Zea mays Pyruvate dehydrogenase E1 component subunit alpha (LOC100283889) [A0A1D6HJS1]

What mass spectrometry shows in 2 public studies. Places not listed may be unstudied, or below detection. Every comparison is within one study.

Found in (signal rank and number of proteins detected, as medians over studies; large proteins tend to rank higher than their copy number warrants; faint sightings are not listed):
root (Zea mays with Herbaspirillum seropedicae)	rank 340 of 1000 (1 study)
root	rank 520 of 990 (1 study)
leaf	rank 620 of 1200 (1 study)